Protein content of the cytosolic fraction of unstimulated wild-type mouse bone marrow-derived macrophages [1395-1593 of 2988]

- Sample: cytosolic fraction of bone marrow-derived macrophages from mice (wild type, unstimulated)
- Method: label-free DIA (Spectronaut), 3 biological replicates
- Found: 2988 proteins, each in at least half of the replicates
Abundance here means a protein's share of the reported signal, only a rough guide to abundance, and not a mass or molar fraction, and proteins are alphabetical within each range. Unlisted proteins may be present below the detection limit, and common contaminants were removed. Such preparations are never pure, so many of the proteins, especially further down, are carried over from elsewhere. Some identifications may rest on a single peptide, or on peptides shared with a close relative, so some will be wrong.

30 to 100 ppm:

| gene | name | known location |
| --- | --- | --- |
| Abi1 | Abl interactor 1 | cytoplasm and nucleus |
| Abr | Active breakpoint cluster region-related protein | cell projection and dendritic spine |
| Acaa1a | 3-ketoacyl-CoA thiolase A, peroxisomal | peroxisome |
| Acot1 | Acyl-coenzyme A thioesterase 1 | cytoplasm and cytosol |
| Ada | Adenosine deaminase | cell membrane and cell junction |
| Adissp | Adipose-secreted signaling protein | secreted |
| Ampd3 | AMP deaminase 3 |  |
| Ankfy1 | Rabankyrin-5 | cytoplasm and endosome membrane |
| Arf2 | ADP-ribosylation factor 2 | Golgi |
| Arhgap11a | Rho GTPase-activating protein 11A | nucleus |
| Arhgap30 | Rho GTPase-activating protein 30 | cytoplasmic vesicle |
| Arl11 | ADP-ribosylation factor-like protein 11 |  |
| Arl8a | ADP-ribosylation factor-like protein 8A | late endosome membrane and lysosome |
| Armt1 | Damage-control phosphatase ARMT1 |  |
| Aspscr1 | Tether containing UBX domain for GLUT4 | endomembrane system and endoplasmic reticulum |
| Atg4b | Cysteine protease ATG4B | cytoplasm and cytosol |
| Atxn3 | Ataxin-3 | nucleus and lysosome |
| Bag3 | BAG family molecular chaperone regulator 3 | nucleus and cytoplasm |
| C1qb | Complement C1q subcomponent subunit B | secreted and cell surface |
| Ccdc9 | Coiled-coil domain-containing protein 9 |  |
| Cd9 | CD9 antigen | cell membrane and membrane |
| Cdk7 | Cyclin-dependent kinase 7 | nucleus and cytoplasm |
| Cert1 | Ceramide transfer protein | cytoplasm and Golgi |
| Ciao2b | Cytosolic iron-sulfur assembly component 2B | nucleus and cytoplasm |
| Cip2a | Protein CIP2A | cytoplasm and chromosome |
| Creld2 | Protein disulfide isomerase Creld2 | endoplasmic reticulum |
| Csnk2b | Casein kinase II subunit beta | nucleus |
| Ctsl | Procathepsin L | lysosome and apical cell membrane |
| Ctu2 | Cytoplasmic tRNA 2-thiolation protein 2 | cytoplasm |
| Cul4b | Cullin-4B | cytoplasm and nucleus |
| Cul5 | Cullin-5 | nucleus |
| Cyfip1 | Cytoplasmic FMR1-interacting protein 1 | cytoplasm and perinuclear region |
| Dctpp1 | dCTP pyrophosphatase 1 | cytoplasm and cytosol |
| Dennd10 | DENN domain-containing protein 10 | late endosome |
| Dera | Deoxyribose-phosphate aldolase | cytoplasm and cytoplasmic granule |
| Dnaja2 | DnaJ homolog subfamily A member 2 | membrane |
| Dnajb1 | DnaJ homolog subfamily B member 1 | cytoplasm and nucleus |
| Dpp7 | Dipeptidyl peptidase 2 | lysosome and cytoplasmic vesicle |
| Eef1akmt1 | EEF1A lysine methyltransferase 1 | cytoplasm |
| Eif2a | Eukaryotic translation initiation factor 2A |  |
| Eif2b2 | Translation initiation factor eIF2B subunit beta | cytoplasm and cytosol |
| Eif2s3x | Eukaryotic translation initiation factor 2 subunit 3, X-linked | cytoplasm and cytosol |
| Eif4ebp1 | Eukaryotic translation initiation factor 4E-binding protein 1 | cytoplasm and nucleus |
| Eppk1 | Epiplakin | cytoplasm and cytoskeleton |
| Etfb | Electron transfer flavoprotein subunit beta | mitochondrion |
| Fabp7 | Fatty acid-binding protein, brain | cytoplasm |
| Fadd | FAS-associated death domain protein | cytoplasm |
| Fbxo22 | F-box only protein 22 | cytoplasm and myofibril |
| Fbxo6 | F-box only protein 6 | cytoplasm |
| Fcer1g | High affinity immunoglobulin epsilon receptor subunit gamma | cell membrane |
| Fgd3 | FYVE, RhoGEF and PH domain-containing protein 3 | cytoplasm and cytoskeleton |
| Fn3krp | Ketosamine-3-kinase |  |
| Fntb | Protein farnesyltransferase subunit beta |  |
| Gabarapl2 | Gamma-aminobutyric acid receptor-associated protein-like 2 | cytoplasmic vesicle and autophagosome |
| Gbp3 | Guanylate-binding protein 3 | cytoplasm and perinuclear region |
| Ggct | Gamma-glutamylcyclotransferase |  |
| Gmip | GEM-interacting protein |  |
| Gmnn | Geminin | cytoplasm and nucleus |
| Gnas | Guanine nucleotide-binding protein G(s) subunit alpha isoforms short | cell membrane |
| Gng12 | Guanine nucleotide-binding protein G(I)/G(S)/G(O) subunit gamma-12 | cell membrane |
| Gng2 | Guanine nucleotide-binding protein G(I)/G(S)/G(O) subunit gamma-2 | cell membrane |
| Gng5 | Guanine nucleotide-binding protein G(I)/G(S)/G(O) subunit gamma-5 | cell membrane |
| Gnpnat1 | Glucosamine 6-phosphate N-acetyltransferase | Golgi and endosome membrane |
| Gns | N-acetylglucosamine-6-sulfatase | lysosome |
| Gpsm3 | G-protein-signaling modulator 3 | cytoplasm |
| Gsk3a | Glycogen synthase kinase-3 alpha |  |
| Gstm5 | Glutathione S-transferase Mu 5 | cytoplasm |
| Gtf2a1 | Transcription initiation factor IIA subunit 1 | nucleus |
| Gtf2a2 | Transcription initiation factor IIA subunit 2 | nucleus |
| H1-4 | Histone H1.4 | nucleus and chromosome |
| H1-5 | Histone H1.5 | nucleus and chromosome |
| Hectd1 | E3 ubiquitin-protein ligase HECTD1 |  |
| Hectd3 | E3 ubiquitin-protein ligase HECTD3 | cytoplasm and perinuclear region |
| Hgs | Hepatocyte growth factor-regulated tyrosine kinase substrate | cytoplasm and early endosome membrane |
| Hnrnpll | Heterogeneous nuclear ribonucleoprotein L-like |  |
| Hook3 | Protein Hook homolog 3 | cytoplasm and cytoskeleton |
| Hs1bp3 | HCLS1-binding protein 3 |  |
| Hspa2 | Heat shock-related 70 kDa protein 2 | cytoplasm and cytoskeleton |
| Ifit3 | Interferon-induced protein with tetratricopeptide repeats 3 | cytoplasm and mitochondrion |
| Ilk | Scaffold protein ILK | cell junction and focal adhesion |
| Ipo11 | Importin-11 | cytoplasm and nucleus |
| Iqgap2 | Ras GTPase-activating-like protein IQGAP2 |  |
| Ist1 | IST1 homolog | cytoplasmic vesicle and cytoplasm |
| Itgb1 | Integrin beta-1 | cell membrane and cell projection |
| Kcmf1 | E3 ubiquitin-protein ligase KCMF1 | cytoplasm and late endosome |
| Khdc4 | KH homology domain-containing protein 4 | nucleus and cytoplasm |
| Klc4 | Kinesin light chain 4 | cytoplasm and cytoskeleton |
| Lamp1 | Lysosome-associated membrane glycoprotein 1 | lysosome and endosome membrane |
| Lhpp | Phospholysine phosphohistidine inorganic pyrophosphate phosphatase | cytoplasm and nucleus |
| Lpxn | Leupaxin | cytoplasm and cell junction |
| Lrp1 | Prolow-density lipoprotein receptor-related protein 1 | cell membrane and membrane |
| Luzp1 | Leucine zipper protein 1 | cytoplasm and cytoskeleton |
| Lzic | Protein LZIC |  |
| Maea | E3 ubiquitin-protein transferase MAEA | cytoplasm and nucleus |
| Magoh | Protein mago nashi homolog | nucleus and cytoplasm |
| Man2b1 | Lysosomal alpha-mannosidase | lysosome |
| Map2k3 | Dual specificity mitogen-activated protein kinase kinase 3 |  |
| Map2k6 | Dual specificity mitogen-activated protein kinase kinase 6 | nucleus and cytoplasm |
| Mien1 | Migration and invasion enhancer 1 | cytoplasm and cytosol |
| Mindy2 | Ubiquitin carboxyl-terminal hydrolase MINDY-2 |  |
| Mindy3 | Ubiquitin carboxyl-terminal hydrolase MINDY-3 | nucleus |
| Mitf | Microphthalmia-associated transcription factor | nucleus and cytoplasm |
| Mon2 | Protein MON2 homolog | early endosome membrane |
| Mpi | Mannose-6-phosphate isomerase | cytoplasm |
| Mtr | Methionine synthase | cytoplasm |
| Myd88 | Myeloid differentiation primary response protein MyD88 | cytoplasm and nucleus |
| Naa15 | N-alpha-acetyltransferase 15, NatA auxiliary subunit | cytoplasm and nucleus |
| Napa | Alpha-soluble NSF attachment protein | cell membrane |
| Nat2 | Arylamine N-acetyltransferase 2 | cytoplasm |
| Naxd | ATP-dependent (S)-NAD(P)H-hydrate dehydratase | mitochondrion |
| Nck1 | SH2/SH3 adapter protein Nck1 | cytoplasm and endoplasmic reticulum |
| Nisch | Nischarin | cell membrane and cytoplasm |
| Nit1 | Deaminated glutathione amidase | mitochondrion and cytoplasm |
| Nrbp1 | Nuclear receptor-binding protein | cytoplasm and cell cortex |
| Nudcd1 | NudC domain-containing protein 1 | cytoplasm and nucleus |
| Nudt4 | Diphosphoinositol polyphosphate phosphohydrolase 2 | cytoplasm |
| Nudt9 | ADP-ribose pyrophosphatase, mitochondrial | mitochondrion |
| Nup62 | Nuclear pore glycoprotein p62 | nucleus and nuclear pore complex |
| Otud6b | Deubiquitinase OTUD6B |  |
| Oxr1 | Oxidation resistance protein 1 | mitochondrion and nucleus |
| Padi2 | Protein-arginine deiminase type-2 | cytoplasm |
| Pald1 | Paladin | cytoplasm and cytosol |
| Pck2 | Phosphoenolpyruvate carboxykinase [GTP], mitochondrial | mitochondrion |
| Pes1 | Pescadillo homolog | nucleus and nucleolus |
| Pfkfb2 | 6-phosphofructo-2-kinase/fructose-2,6-bisphosphatase 2 |  |
| Pggt1b | Geranylgeranyl transferase type-1 subunit beta |  |
| Pgk2 | Phosphoglycerate kinase 2 | cytoplasm |
| Pik3r1 | Phosphatidylinositol 3-kinase regulatory subunit alpha |  |
| Plp2 | Proteolipid protein 2 | membrane |
| Plxnb2 | Plexin-B2 | cell membrane |
| Pole3 | DNA polymerase epsilon subunit 3 | nucleus |
| Polr2c | DNA-directed RNA polymerase II subunit RPB3 | nucleus |
| Ppm1f | Protein phosphatase 1F |  |
| Ppm1h | Protein phosphatase 1H | nucleus and cytoplasm |
| Ppp4r2 | Serine/threonine-protein phosphatase 4 regulatory subunit 2 | cytoplasm and cytoskeleton |
| Prmt3 | Protein arginine N-methyltransferase 3 | cytoplasm and cytosol |
| Prps2 | Ribose-phosphate pyrophosphokinase 2 |  |
| Psme4 | Proteasome activator complex subunit 4 | cytoplasm and cytosol |
| Ptpre | Receptor-type tyrosine-protein phosphatase epsilon | cell membrane and cytoplasm |
| Pts | 6-pyruvoyl tetrahydrobiopterin synthase |  |
| Pus1 | Pseudouridylate synthase 1 homolog | nucleus and cytoplasm |
| Pus7 | Pseudouridylate synthase 7 homolog | nucleus |
| Pym1 | Partner of Y14 and mago | cytoplasm and nucleus |
| Q8K039 | Uncharacterized protein KIAA1143 homolog |  |
| Qrich1 | Transcriptional regulator QRICH1 | nucleus and cytoplasm |
| Rala | Ras-related protein Ral-A | cell membrane and cleavage furrow |
| Rap2b | Ras-related protein Rap-2b | recycling endosome membrane |
| Rel | Proto-oncogene c-Rel | nucleus |
| Rela | Transcription factor p65 | nucleus and cytoplasm |
| Rfk | Riboflavin kinase | cytoplasm |
| Rnmt | mRNA cap guanine-N(7) methyltransferase | nucleus |
| Rpa3 | Replication protein A 14 kDa subunit | nucleus |
| Rpl13 | Large ribosomal subunit protein eL13 | cytoplasm |
| Rpl18 | Large ribosomal subunit protein eL18 | cytoplasm and cytosol |
| Rpl22 | Large ribosomal subunit protein eL22 | cytoplasm |
| Rpl35 | Large ribosomal subunit protein uL29 | cytoplasm |
| Rpl5 | Large ribosomal subunit protein uL18 | cytoplasm and nucleus |
| Rpl7a | Large ribosomal subunit protein eL8 | cytoplasm |
| Rps21 | Small ribosomal subunit protein eS21 | cytoplasm and cytosol |
| Rps26 | Small ribosomal subunit protein eS26 | cytoplasm and cytosol |
| Rtcb | RNA-splicing ligase RtcB homolog | nucleus and cytoplasm |
| Rwdd1 | RWD domain-containing protein 1 |  |
| S100a1 | Protein S100-A1 | cytoplasm and sarcoplasmic reticulum |
| Sec13 | Protein SEC13 homolog | cytoplasmic vesicle and copii-coated vesicle membrane |
| Sec23b | Protein transport protein Sec23B | cytoplasmic vesicle and copii-coated vesicle membrane |
| Sf1 | Splicing factor 1 | nucleus |
| Sh2b1 | SH2B adapter protein 1 | cytoplasm and membrane |
| Sh3pxd2a | SH3 and PX domain-containing protein 2A | cytoplasm and cell projection |
| Sirt2 | NAD-dependent protein deacetylase sirtuin-2 | nucleus and cytoplasm |
| Skic8 | Superkiller complex protein 8 | nucleus and cytoplasm |
| Snf8 | Vacuolar-sorting protein SNF8 | cytoplasm and endosome membrane |
| Snrpb/Snrpn | Small nuclear ribonucleoprotein-associated protein B | cytoplasm and cytosol |
| Snrpd2 | Small nuclear ribonucleoprotein Sm D2 | cytoplasm and cytosol |
| Snrpf | Small nuclear ribonucleoprotein F | cytoplasm and cytosol |
| Snx9 | Sorting nexin-9 | cytoplasmic vesicle membrane and cell membrane |
| Sod2 | Superoxide dismutase [Mn], mitochondrial | mitochondrion |
| Spg21 | Maspardin | cytoplasm |
| Sptan1 | Spectrin alpha chain, non-erythrocytic 1 | cytoplasm and cytoskeleton |
| Stat6 | Signal transducer and transcription activator 6 | cytoplasm and nucleus |
| Stub1 | E3 ubiquitin-protein ligase CHIP | cytoplasm and nucleus |
| Syncrip | Heterogeneous nuclear ribonucleoprotein Q | nucleus and nucleoplasm |
| Tbce | Tubulin-specific chaperone E | cytoplasm and cytoskeleton |
| Tma7 | Translation machinery-associated protein 7 |  |
| Tsr2 | Pre-rRNA-processing protein TSR2 homolog |  |
| Ttc38 | Tetratricopeptide repeat protein 38 |  |
| Ttl | Tubulin--tyrosine ligase |  |
| Ube2g1 | Ubiquitin-conjugating enzyme E2 G1 |  |
| Ube2q1 | Ubiquitin-conjugating enzyme E2 Q1 | nucleus and cell projection |
| Ublcp1 | Ubiquitin-like domain-containing CTD phosphatase 1 | nucleus |
| Ubxn7 | UBX domain-containing protein 7 | nucleus |
| Uggt1 | UDP-glucose:glycoprotein glucosyltransferase 1 | endoplasmic reticulum |
| Uso1 | General vesicular transport factor p115 | cytoplasm and cytosol |
| Usp25 | Ubiquitin carboxyl-terminal hydrolase 25 | cytoplasm and nucleus |
| Usp8 | Ubiquitin carboxyl-terminal hydrolase 8 | cytoplasm and nucleus |
| Vamp3 | Vesicle-associated membrane protein 3 | early endosome membrane and recycling endosome membrane |
| Vhl | von Hippel-Lindau disease tumor suppressor | cytoplasm and cell membrane |
| Wasf2 | Actin-binding protein WASF2 | cytoplasm and cytoskeleton |
| Yrdc | Threonylcarbamoyl-AMP synthase | cytoplasm and mitochondrion |
| Zyg11b | Protein zyg-11 homolog B |  |